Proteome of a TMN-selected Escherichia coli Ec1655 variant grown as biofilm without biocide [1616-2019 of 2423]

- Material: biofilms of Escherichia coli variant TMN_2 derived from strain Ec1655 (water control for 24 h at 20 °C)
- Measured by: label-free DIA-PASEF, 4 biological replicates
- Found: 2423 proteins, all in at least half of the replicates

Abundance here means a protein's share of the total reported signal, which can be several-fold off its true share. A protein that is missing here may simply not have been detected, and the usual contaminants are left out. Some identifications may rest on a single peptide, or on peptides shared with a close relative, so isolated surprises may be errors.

1616. livK, Leucine-specific-binding protein; 39 ppm
1617. yoaB, RutC family protein YoaB; 39 ppm
1618. tyrA, T-protein; 39 ppm
1619. yciU, Putative double-stranded DNA mimic protein YciU; 39 ppm
1620. ogt, Methylated-DNA--protein-cysteine methyltransferase; 39 ppm
1621. puuC, NADP/NAD-dependent aldehyde dehydrogenase PuuC; 39 ppm
1622. yhjD, Inner membrane protein YhjD; 39 ppm
1623. alsB, D-allose-binding periplasmic protein; 39 ppm
1624. yehD, Uncharacterized fimbrial-like protein YehD; 39 ppm
1625. zntR, HTH-type transcriptional regulator ZntR; 39 ppm
1626. aroL, Shikimate kinase 2; 39 ppm
1627. cecR, HTH-type transcriptional dual regulator CecR; 38 ppm
1628. tamA, Translocation and assembly module subunit TamA; 38 ppm
1629. citD, Citrate lyase acyl carrier protein; 38 ppm
1630. mutL, DNA mismatch repair protein MutL; 38 ppm
1631. yciT, Uncharacterized HTH-type transcriptional regulator YciT; 38 ppm
1632. digH, Glycosyl hydrolase DigH; 38 ppm
1633. murI, Glutamate racemase; 38 ppm
1634. yiaG, Uncharacterized HTH-type transcriptional regulator YiaG; 38 ppm
1635. prlF, Antitoxin PrlF; 38 ppm
1636. xylF, D-xylose-binding periplasmic protein; 38 ppm
1637. hsdR, Type I restriction enzyme EcoKI endonuclease subunit; 38 ppm
1638. deoR, Deoxyribose operon repressor; 38 ppm
1639. bcsG, Cellulose biosynthesis protein BcsG; 38 ppm
1640. ubiB, Probable protein kinase UbiB; 38 ppm
1641. treC, Trehalose-6-phosphate hydrolase; 38 ppm
1642. yjiL, Uncharacterized protein YjiL; 37 ppm
1643. sbcB, Exodeoxyribonuclease I; 37 ppm
1644. hybD, Hydrogenase 2 maturation protease; 37 ppm
1645. yibI, Uncharacterized protein YibI; 37 ppm
1646. trmH, tRNA (guanosine(18)-2'-O)-methyltransferase; 37 ppm
1647. lacI, Lactose operon repressor; 37 ppm
1648. mgtA, Magnesium-transporting ATPase, P-type 1; 37 ppm
1649. ycjF, UPF0283 membrane protein YcjF; 37 ppm
1650. sseB, Protein SseB; 37 ppm
1651. otsB, Trehalose-6-phosphate phosphatase; 37 ppm
1652. fcl, GDP-L-fucose synthase; 37 ppm
1653. proXp-y, Multifunctional Ser/Thr-tRNA deacylase ProXp-y; 37 ppm
1654. rpiR, HTH-type transcriptional regulator RpiR; 37 ppm
1655. hexR, HTH-type transcriptional regulator HexR; 37 ppm
1656. ydhS, Uncharacterized protein YdhS; 37 ppm
1657. cheY, Chemotaxis protein CheY; 37 ppm
1658. hemH, Ferrochelatase; 37 ppm
1659. hisP, Histidine/lysine/arginine/ornithine transport ATP-binding protein HisP; 37 ppm
1660. pqiC, Intermembrane transport lipoprotein PqiC; 37 ppm
1661. zapB, Cell division protein ZapB; 37 ppm
1662. cpdA, 3',5'-cyclic adenosine monophosphate phosphodiesterase CpdA; 37 ppm
1663. puuA, Gamma-glutamylputrescine synthetase PuuA; 36 ppm
1664. iaaA, Isoaspartyl peptidase; 36 ppm
1665. grxA, Glutaredoxin 1; 36 ppm
1666. usg, USG-1 protein; 36 ppm
1667. ycbZ, Putative Lon protease homolog; 36 ppm
1668. flgL, Flagellar hook-associated protein 3; 36 ppm
1669. ispE, 4-diphosphocytidyl-2-C-methyl-D-erythritol kinase; 36 ppm
1670. plaP, Low-affinity putrescine importer PlaP; 36 ppm
1671. kptA, RNA 2'-phosphotransferase; 36 ppm
1672. kup, Low affinity potassium transport system protein Kup; 36 ppm
1673. nlpE, Lipoprotein NlpE; 36 ppm
1674. tdcB, L-threonine dehydratase catabolic TdcB; 36 ppm
1675. artJ, ABC transporter arginine-binding protein 1; 36 ppm
1676. nfsA, Oxygen-insensitive NADPH nitroreductase; 36 ppm
1677. ynfF, Probable dimethyl sulfoxide reductase chain YnfF; 36 ppm
1678. tusD, Sulfurtransferase TusD; 36 ppm
1679. tsaB, tRNA threonylcarbamoyladenosine biosynthesis protein TsaB; 36 ppm
1680. fecA, Fe(3+) dicitrate transport protein FecA; 36 ppm
1681. narP, Nitrate/nitrite response regulator protein NarP; 36 ppm
1682. hflD, High frequency lysogenization protein HflD; 36 ppm
1683. dcd, dCTP deaminase; 35 ppm
1684. nfi, Endonuclease V; 35 ppm
1685. ydeJ, Protein YdeJ; 35 ppm
1686. rsmE, Ribosomal RNA small subunit methyltransferase E; 35 ppm
1687. waaY, Lipopolysaccharide core heptose(II) kinase WaaY; 35 ppm
1688. ptrB, Protease 2; 35 ppm
1689. glpE, Thiosulfate sulfurtransferase GlpE; 35 ppm
1690. argC, N-acetyl-gamma-glutamyl-phosphate reductase; 35 ppm
1691. rna, Ribonuclease I; 35 ppm
1692. ydgD, Uncharacterized serine protease YdgD; 35 ppm
1693. nudC, NAD-capped RNA hydrolase NudC; 35 ppm
1694. lsrD, Autoinducer 2 import system permease protein LsrD; 35 ppm
1695. yojI, ABC transporter ATP-binding/permease protein YojI; 35 ppm
1696. ampC, Beta-lactamase; 35 ppm
1697. pgpC, Phosphatidylglycerophosphatase C; 35 ppm
1698. uxaA, Altronate dehydratase; 35 ppm
1699. nanR, HTH-type transcriptional repressor NanR; 34 ppm
1700. dapE, Succinyl-diaminopimelate desuccinylase; 34 ppm
1701. lolE, Lipoprotein-releasing system transmembrane protein LolE; 34 ppm
1702. glcE, Glycolate oxidase subunit GlcE; 34 ppm
1703. metF, 5,10-methylenetetrahydrofolate reductase; 34 ppm
1704. mraY, Phospho-N-acetylmuramoyl-pentapeptide-transferase; 34 ppm
1705. phoU, Phosphate-specific transport system accessory protein PhoU; 34 ppm
1706. dkgB, Methylglyoxal reductase DkgB; 34 ppm
1707. nagA, N-acetylglucosamine-6-phosphate deacetylase; 34 ppm
1708. ybjS, Uncharacterized protein YbjS; 34 ppm
1709. glcD, Glycolate oxidase subunit GlcD; 34 ppm
1710. yqjH, NADPH-dependent ferric-chelate reductase; 34 ppm
1711. yhhT, Putative transport protein YhhT; 34 ppm
1712. waaQ, Lipopolysaccharide heptosyltransferase 3; 34 ppm
1713. ycaM, Inner membrane transporter YcaM; 34 ppm
1714. yigI, Medium/long-chain acyl-CoA thioesterase YigI; 34 ppm
1715. selU, tRNA 2-selenouridine synthase; 34 ppm
1716. glaR, HTH-type transcriptional repressor GlaR; 34 ppm
1717. menI, 1,4-dihydroxy-2-naphthoyl-CoA hydrolase; 34 ppm
1718. ldcA, Murein tetrapeptide carboxypeptidase; 34 ppm
1719. rnk, Regulator of nucleoside diphosphate kinase; 33 ppm
1720. coaBC, Coenzyme A biosynthesis bifunctional protein CoaBC; 33 ppm
1721. metN, Methionine import ATP-binding protein MetN; 33 ppm
1722. lysP, Lysine-specific permease LysP; 33 ppm
1723. glsA2, Glutaminase 2; 33 ppm
1724. nnr, Bifunctional NAD(P)H-hydrate repair enzyme Nnr; 33 ppm
1725. hypA, Hydrogenase maturation factor HypA; 33 ppm
1726. btsR, Transcriptional regulatory protein BtsR; 33 ppm
1727. sad, Succinate semialdehyde dehydrogenase [NAD(P)+] Sad; 33 ppm
1728. smrB, Ribosome rescue factor SmrB; 33 ppm
1729. yejA, Uncharacterized protein YejA; 33 ppm
1730. ygjR, Uncharacterized oxidoreductase YgjR; 33 ppm
1731. hycF, Formate hydrogenlyase subunit 6; 32 ppm
1732. comR, HTH-type transcriptional repressor ComR; 32 ppm
1733. uidR, HTH-type transcriptional regulator UidR; 32 ppm
1734. rlmF, Ribosomal RNA large subunit methyltransferase F; 32 ppm
1735. rep, ATP-dependent DNA helicase Rep; 32 ppm
1736. yedJ, Uncharacterized protein YedJ; 32 ppm
1737. priB, Replication restart protein PriB; 32 ppm
1738. ybdG, Mechanosensing system component YbdG; 32 ppm
1739. hycA, Formate hydrogenlyase regulatory protein HycA; 32 ppm
1740. entB, Enterobactin synthase component B; 32 ppm
1741. mnaT, L-amino acid N-acyltransferase MnaT; 32 ppm
1742. sapD, Putrescine export system ATP-binding protein SapD; 32 ppm
1743. yoaE, UPF0053 inner membrane protein YoaE; 32 ppm
1744. paoA, Aldehyde oxidoreductase iron-sulfur-binding subunit PaoA; 32 ppm
1745. trmD, tRNA (guanine-N(1)-)-methyltransferase; 32 ppm
1746. ypeA, Acetyltransferase YpeA; 32 ppm
1747. pcm, Protein-L-isoaspartate O-methyltransferase; 32 ppm
1748. galS, HTH-type transcriptional regulator GalS; 32 ppm
1749. alkA, DNA-3-methyladenine glycosylase 2; 32 ppm
1750. truA, tRNA pseudouridine synthase A; 32 ppm
1751. ldcC, Constitutive lysine decarboxylase; 31 ppm
1752. holA, DNA polymerase III subunit delta; 31 ppm
1753. priA, Replication restart protein PriA; 31 ppm
1754. fsaA, Fructose-6-phosphate aldolase 1; 31 ppm
1755. yccT, UPF0319 protein YccT; 31 ppm
1756. nudB, Dihydroneopterin triphosphate diphosphatase; 31 ppm
1757. yddH, Uncharacterized protein YddH; 31 ppm
1758. mutT, 8-oxo-dGTP diphosphatase; 31 ppm
1759. yjjU, Uncharacterized protein YjjU; 31 ppm
1760. tcyN, L-cystine transport system ATP-binding protein TcyN; 31 ppm
1761. clpP, ATP-dependent Clp protease proteolytic subunit; 31 ppm
1762. thrP, Threonine/serine transporter ThrP; 31 ppm
1763. yeiE, Uncharacterized HTH-type transcriptional regulator YeiE; 31 ppm
1764. arnB, UDP-4-amino-4-deoxy-L-arabinose--oxoglutarate aminotransferase; 30 ppm
1765. waaP, Lipopolysaccharide core heptose(I) kinase WaaP; 30 ppm
1766. ruvC, Crossover junction endodeoxyribonuclease RuvC; 30 ppm
1767. slmA, Nucleoid occlusion factor SlmA; 30 ppm
1768. acpT, 4'-phosphopantetheinyl transferase AcpT; 30 ppm
1769. epmA, Elongation factor P--(R)-beta-lysine ligase; 30 ppm
1770. racR, DNA-binding transcriptional repressor RacR; 30 ppm
1771. yjiN, Uncharacterized protein YjiN; 30 ppm
1772. clsB, Cardiolipin synthase B; 30 ppm
1773. pspF, Psp operon transcriptional activator; 30 ppm
1774. ravA, Regulatory ATPase RavA; 30 ppm
1775. mlc, DNA-binding transcriptional repressor Mlc; 30 ppm
1776. yrfG, GMP/IMP nucleotidase YrfG; 30 ppm
1777. hemF, Oxygen-dependent coproporphyrinogen-III oxidase; 30 ppm
1778. glcA, Glycolate permease GlcA; 30 ppm
1779. thiB, Thiamine-binding periplasmic protein; 30 ppm
1780. yacG, DNA gyrase inhibitor YacG; 30 ppm
1781. aroM, Protein AroM; 30 ppm
1782. yeiR, Zinc chaperone YeiR; 30 ppm
1783. greB, Transcription elongation factor GreB; 30 ppm
1784. argI, Ornithine carbamoyltransferase subunit I; 29 ppm
1785. msrP, Protein-methionine-sulfoxide reductase catalytic subunit MsrP; 29 ppm
1786. pldB, Lysophospholipase L2; 29 ppm
1787. clcA, H(+)/Cl(-) exchange transporter ClcA; 29 ppm
1788. xylB, Xylulose kinase; 29 ppm
1789. narX, Nitrate/nitrite sensor protein NarX; 29 ppm
1790. ymcF, Protein YmcF; 29 ppm
1791. ibpB, Small heat shock protein IbpB; 29 ppm
1792. atpC, ATP synthase epsilon chain; 29 ppm
1793. kdsD, Arabinose 5-phosphate isomerase KdsD; 29 ppm
1794. yfgD, Uncharacterized protein YfgD; 29 ppm
1795. ybcH, Uncharacterized protein YbcH; 29 ppm
1796. queA, S-adenosylmethionine:tRNA ribosyltransferase-isomerase; 29 ppm
1797. ftsI, Peptidoglycan D,D-transpeptidase FtsI; 28 ppm
1798. yeiQ, Uncharacterized oxidoreductase YeiQ; 28 ppm
1799. mrdB, Peptidoglycan glycosyltransferase MrdB; 28 ppm
1800. pgsA, CDP-diacylglycerol--glycerol-3-phosphate 3-phosphatidyltransferase; 28 ppm
1801. yodC, Uncharacterized protein YodC; 28 ppm
1802. mltC, Membrane-bound lytic murein transglycosylase C; 28 ppm
1803. trhO, tRNA uridine(34) hydroxylase; 28 ppm
1804. phnO, Aminoalkylphosphonate N-acetyltransferase; 28 ppm
1805. miaA, tRNA dimethylallyltransferase; 28 ppm
1806. holC, DNA polymerase III subunit chi; 28 ppm
1807. murQ, N-acetylmuramic acid 6-phosphate etherase; 28 ppm
1808. eutL, Bacterial microcompartment shell protein EutL; 28 ppm
1809. ybhP, Uncharacterized protein YbhP; 28 ppm
1810. manB, Phosphomannomutase; 28 ppm
1811. rsxG, Ion-translocating oxidoreductase complex subunit G; 28 ppm
1812. hmp, Flavohemoprotein; 28 ppm
1813. ilvY, HTH-type transcriptional regulator IlvY; 28 ppm
1814. yhhA, Uncharacterized protein YhhA; 28 ppm
1815. ygfX, Inner membrane protein YgfX; 28 ppm
1816. ratA, Ribosome association toxin RatA; 28 ppm
1817. lpxK, Tetraacyldisaccharide 4'-kinase; 27 ppm
1818. fepB, Ferric enterobactin-binding periplasmic protein FepB; 27 ppm
1819. nhoA, Arylamine N-acetyltransferase; 27 ppm
1820. sbp, Sulfate-binding protein; 27 ppm
1821. fsr, Fosmidomycin resistance protein; 27 ppm
1822. ynfC, UPF0257 lipoprotein YnfC; 27 ppm
1823. tamB, Translocation and assembly module subunit TamB; 27 ppm
1824. csdA, Cysteine desulfurase CsdA; 27 ppm
1825. fryB, PTS system fructose-like EIIB component 1; 27 ppm
1826. cfa, Cyclopropane-fatty-acyl-phospholipid synthase; 27 ppm
1827. fliI, Flagellum-specific ATP synthase; 27 ppm
1828. motA, Motility protein A; 27 ppm
1829. nuoL, NADH-quinone oxidoreductase subunit L; 27 ppm
1830. xseA, Exodeoxyribonuclease 7 large subunit; 27 ppm
1831. yafD, UPF0294 protein YafD; 27 ppm
1832. fdoI, Formate dehydrogenase, cytochrome b556(fdo) subunit; 27 ppm
1833. bisC, Biotin sulfoxide reductase; 27 ppm
1834. cvrA, K(+)/H(+) antiporter NhaP2; 27 ppm
1835. yncG, Uncharacterized GST-like protein YncG; 27 ppm
1836. barA, Signal transduction histidine-protein kinase BarA; 27 ppm
1837. rnm, 5'-3' exoribonuclease Rnm; 27 ppm
1838. yejL, UPF0352 protein YejL; 27 ppm
1839. malT, HTH-type transcriptional regulator MalT; 27 ppm
1840. helD, DNA helicase IV; 27 ppm
1841. mdtA, Multidrug resistance protein MdtA; 26 ppm
1842. uacR, Putative uric acid sigma-54-dependent transcriptional regulator UacR; 26 ppm
1843. mlrA, HTH-type transcriptional regulator MlrA; 26 ppm
1844. hemD, Uroporphyrinogen-III synthase; 26 ppm
1845. ebgR, HTH-type transcriptional regulator EbgR; 26 ppm
1846. ugpQ, Glycerophosphodiester phosphodiesterase, cytoplasmic; 26 ppm
1847. yibQ, Uncharacterized protein YibQ; 26 ppm
1848. frmR, Transcriptional repressor FrmR; 26 ppm
1849. yafV, Omega-amidase YafV; 26 ppm
1850. edd, Phosphogluconate dehydratase; 26 ppm
1851. ygeR, Uncharacterized lipoprotein YgeR; 26 ppm
1852. dnaE, DNA polymerase III subunit alpha; 26 ppm
1853. ycjY, Uncharacterized protein YcjY; 26 ppm
1854. lsrC, Autoinducer 2 import system permease protein LsrC; 26 ppm
1855. hycG, Formate hydrogenlyase subunit 7; 26 ppm
1856. syd, Protein Syd; 26 ppm
1857. tusC, Protein TusC; 25 ppm
1858. iclR, Transcriptional repressor IclR; 25 ppm
1859. ybhL, Inner membrane protein YbhL; 25 ppm
1860. ysgA, Putative carboxymethylenebutenolidase; 25 ppm
1861. cysZ, Sulfate transporter CysZ; 25 ppm
1862. gsk, Guanosine-inosine kinase; 25 ppm
1863. treR, HTH-type transcriptional regulator TreR; 25 ppm
1864. dgoR, Galactonate operon transcriptional repressor; 25 ppm
1865. tonB, Protein TonB; 25 ppm
1866. melB, Melibiose permease; 25 ppm
1867. ybaT, Inner membrane transport protein YbaT; 25 ppm
1868. elyC, Envelope biogenesis factor ElyC; 25 ppm
1869. mobA, Molybdenum cofactor guanylyltransferase; 25 ppm
1870. sanA, Protein SanA; 25 ppm
1871. yjjV, Uncharacterized metal-dependent hydrolase YjjV; 25 ppm
1872. tdk, Thymidine kinase; 25 ppm
1873. mltG, Endolytic murein transglycosylase; 25 ppm
1874. hxpA, Hexitol phosphatase A; 25 ppm
1875. atpE, ATP synthase subunit c; 25 ppm
1876. nuoM, NADH-quinone oxidoreductase subunit M; 25 ppm
1877. tus, DNA replication terminus site-binding protein; 24 ppm
1878. satP, Succinate-acetate/proton symporter SatP; 24 ppm
1879. ybiA, N-glycosidase YbiA; 24 ppm
1880. kch, Voltage-gated potassium channel Kch; 24 ppm
1881. yfeW, Putative D-alanyl-D-alanine carboxypeptidase; 24 ppm
1882. garK, Glycerate 2-kinase; 24 ppm
1883. srlE, PTS system glucitol/sorbitol-specific EIIB component; 24 ppm
1884. nhaB, Na(+)/H(+) antiporter NhaB; 24 ppm
1885. mliC, Membrane-bound lysozyme inhibitor of C-type lysozyme; 24 ppm
1886. uspC, Universal stress protein C; 24 ppm
1887. rlhA, 23S rRNA 5-hydroxycytidine C2501 synthase; 24 ppm
1888. ugpC, sn-glycerol-3-phosphate import ATP-binding protein UgpC; 24 ppm
1889. yniB, Uncharacterized protein YniB; 24 ppm
1890. yfjD, UPF0053 inner membrane protein YfjD; 24 ppm
1891. ulaB, Ascorbate-specific PTS system EIIB component; 24 ppm
1892. lysC, Lysine-sensitive aspartokinase 3; 24 ppm
1893. ybaL, Putative cation/proton antiporter YbaL; 24 ppm
1894. rhaM, L-rhamnose mutarotase; 24 ppm
1895. yhbP, UPF0306 protein YhbP; 23 ppm
1896. lptC, Lipopolysaccharide export system protein LptC; 23 ppm
1897. ybiX, PKHD-type hydroxylase YbiX; 23 ppm
1898. hspQ, Heat shock protein HspQ; 23 ppm
1899. ampE, Protein AmpE; 23 ppm
1900. birA, Bifunctional ligase/repressor BirA; 23 ppm
1901. rssB, Regulator of RpoS; 23 ppm
1902. recF, DNA replication and repair protein RecF; 23 ppm
1903. rlmD, 23S rRNA (uracil(1939)-C(5))-methyltransferase RlmD; 23 ppm
1904. guaD, Guanine deaminase; 23 ppm
1905. rluE, Ribosomal large subunit pseudouridine synthase E; 23 ppm
1906. envZ, Sensor histidine kinase EnvZ; 23 ppm
1907. hycB, Formate hydrogenlyase subunit 2; 23 ppm
1908. ynjD, Uncharacterized ABC transporter ATP-binding protein YnjD; 23 ppm
1909. dxr, 1-deoxy-D-xylulose 5-phosphate reductoisomerase; 23 ppm
1910. ybdF, Uncharacterized protein YbdF; 23 ppm
1911. aer, Aerotaxis receptor; 23 ppm
1912. ybjN, Uncharacterized protein YbjN; 23 ppm
1913. nanK, N-acetylmannosamine kinase; 23 ppm
1914. hha, Hemolysin expression-modulating protein Hha; 23 ppm
1915. yfgJ, Uncharacterized protein YfgJ; 22 ppm
1916. narW, Probable nitrate reductase molybdenum cofactor assembly chaperone NarW; 22 ppm
1917. ybgC, Acyl-CoA thioester hydrolase YbgC; 22 ppm
1918. paaX, Transcriptional repressor PaaX; 22 ppm
1919. ydcK, Uncharacterized acetyltransferase YdcK; 22 ppm
1920. mazG, Nucleoside triphosphate pyrophosphohydrolase; 22 ppm
1921. modF, ABC transporter ATP-binding protein ModF; 22 ppm
1922. rimI, [Ribosomal protein bS18]-alanine N-acetyltransferase; 22 ppm
1923. wecF, TDP-N-acetylfucosamine:lipid II N-acetylfucosaminyltransferase; 22 ppm
1924. csgB, Minor curlin subunit; 22 ppm
1925. yghB, Inner membrane protein YghB; 22 ppm
1926. yhfK, Uncharacterized protein YhfK; 22 ppm
1927. dacB, D-alanyl-D-alanine carboxypeptidase DacB; 22 ppm
1928. rnhA, Ribonuclease HI; 22 ppm
1929. arnC, Undecaprenyl-phosphate 4-deoxy-4-formamido-L-arabinose transferase; 22 ppm
1930. znuC, Zinc import ATP-binding protein ZnuC; 22 ppm
1931. yidQ, Uncharacterized protein YidQ; 22 ppm
1932. ydjE, Inner membrane metabolite transport protein YdjE; 22 ppm
1933. kdsC, 3-deoxy-D-manno-octulosonate 8-phosphate phosphatase KdsC; 22 ppm
1934. plsX, Phosphate acyltransferase; 22 ppm
1935. srlB, PTS system glucitol/sorbitol-specific EIIA component; 22 ppm
1936. yibA, Protein YibA; 22 ppm
1937. selO, Protein nucleotidyltransferase SelO; 22 ppm
1938. ychA, UPF0162 protein YchA; 22 ppm
1939. gltJ, Glutamate/aspartate import permease protein GltJ; 22 ppm
1940. modC, Molybdenum import ATP-binding protein ModC; 21 ppm
1941. nhaA, Na(+)/H(+) antiporter NhaA; 21 ppm
1942. inaA, Protein InaA; 21 ppm
1943. ygeA, Broad specificity amino-acid racemase YgeA; 21 ppm
1944. dgcQ, Probable diguanylate cyclase DgcQ; 21 ppm
1945. decR, DNA-binding transcriptional activator DecR; 21 ppm
1946. malI, Maltose regulon regulatory protein MalI; 21 ppm
1947. tap, Methyl-accepting chemotaxis protein IV; 21 ppm
1948. cheZ, Protein phosphatase CheZ; 21 ppm
1949. yegR, Uncharacterized protein YegR; 21 ppm
1950. flhA, Flagellar biosynthesis protein FlhA; 21 ppm
1951. mobB, Molybdopterin-guanine dinucleotide biosynthesis adapter protein; 21 ppm
1952. yjdJ, Uncharacterized protein YjdJ; 21 ppm
1953. aat, Leucyl/phenylalanyl-tRNA--protein transferase; 21 ppm
1954. fucR, L-fucose operon activator; 21 ppm
1955. cmoB, tRNA U34 carboxymethyltransferase; 21 ppm
1956. treF, Cytoplasmic trehalase; 20 ppm
1957. yjhP, Uncharacterized protein YjhP; 20 ppm
1958. ydcR, Uncharacterized HTH-type transcriptional regulator YdcR; 20 ppm
1959. sapF, Putrescine export system ATP-binding protein SapF; 20 ppm
1960. glrR, Transcriptional regulatory protein GlrR; 20 ppm
1961. yfhG, Uncharacterized protein YfhG; 20 ppm
1962. recB, RecBCD enzyme subunit RecB; 20 ppm
1963. wcaK, Colanic acid biosynthesis protein WcaK; 20 ppm
1964. dmsD, Tat proofreading chaperone DmsD; 20 ppm
1965. tusE, Sulfurtransferase TusE; 20 ppm
1966. dnaG, DNA primase; 20 ppm
1967. dinJ, Antitoxin DinJ; 20 ppm
1968. gadE, Transcriptional regulator GadE; 20 ppm
1969. puuB, Gamma-glutamylputrescine oxidoreductase; 20 ppm
1970. fucI, L-fucose isomerase; 20 ppm
1971. gudP, Probable galactarate/D-glucarate transporter GudP; 20 ppm
1972. yehX, Glycine betaine uptake system ATP-binding protein YehX; 20 ppm
1973. glpG, Rhomboid protease GlpG; 20 ppm
1974. opgE, Phosphoethanolamine transferase OpgE; 20 ppm
1975. yphA, Inner membrane protein YphA; 20 ppm
1976. priC, Replication restart protein PriC; 20 ppm
1977. gadW, HTH-type transcriptional regulator GadW; 20 ppm
1978. ybfE, Uncharacterized protein YbfE; 19 ppm
1979. fhlA, Formate hydrogenlyase transcriptional activator FhlA; 19 ppm
1980. rph, Truncated inactive ribonuclease PH; 19 ppm
1981. asnC, Regulatory protein AsnC; 19 ppm
1982. cusS, Sensor histidine kinase CusS; 19 ppm
1983. murR, HTH-type transcriptional regulator MurR; 19 ppm
1984. lhgD, L-2-hydroxyglutarate dehydrogenase; 19 ppm
1985. nadB, L-aspartate oxidase; 19 ppm
1986. truC, tRNA pseudouridine synthase C; 19 ppm
1987. paaK, Phenylacetate-coenzyme A ligase; 19 ppm
1988. ydcA, Uncharacterized protein YdcA; 19 ppm
1989. crfC, Clamp-binding protein CrfC; 19 ppm
1990. ygdG, Flap endonuclease Xni; 19 ppm
1991. csdE, Sulfur acceptor protein CsdE; 19 ppm
1992. yibT, Uncharacterized protein YibT; 19 ppm
1993. sstT, Serine/threonine transporter SstT; 19 ppm
1994. yihL, Uncharacterized HTH-type transcriptional regulator YihL; 19 ppm
1995. ubiC, Chorismate pyruvate-lyase; 19 ppm
1996. prmC, Release factor glutamine methyltransferase; 19 ppm
1997. tsaE, tRNA threonylcarbamoyladenosine biosynthesis protein TsaE; 19 ppm
1998. flgK, Flagellar hook-associated protein 1; 19 ppm
1999. nsrR, HTH-type transcriptional repressor NsrR; 19 ppm
2000. rnt, Ribonuclease T; 19 ppm
2001. bcsB, Cyclic di-GMP-binding protein; 19 ppm
2002. mutY, Adenine DNA glycosylase; 19 ppm
2003. kefG, Glutathione-regulated potassium-efflux system ancillary protein KefG; 19 ppm
2004. tcdA, tRNA threonylcarbamoyladenosine dehydratase; 18 ppm
2005. csrD, RNase E specificity factor CsrD; 18 ppm
2006. ybjT, Putative NAD(P)-binding protein YbjT; 18 ppm
2007. hycD, Formate hydrogenlyase subunit 4; 18 ppm
2008. rstB, Sensor protein RstB; 18 ppm
2009. rnhB, Ribonuclease HII; 18 ppm
2010. topB, DNA topoisomerase 3; 18 ppm
2011. trxC, Thioredoxin 2; 18 ppm
2012. yqaB, Fructose-1-phosphate phosphatase YqaB; 18 ppm
2013. ybbP, Uncharacterized ABC transporter permease YbbP; 18 ppm
2014. kdgK, 2-dehydro-3-deoxygluconokinase; 18 ppm
2015. feoB, Fe(2+) transporter FeoB; 18 ppm
2016. recJ, Single-stranded-DNA-specific exonuclease RecJ; 18 ppm
2017. fliF, Flagellar M-ring protein; 18 ppm
2018. nrfA, Cytochrome c-552; 18 ppm
2019. arnA, Bifunctional polymyxin resistance protein ArnA; 18 ppm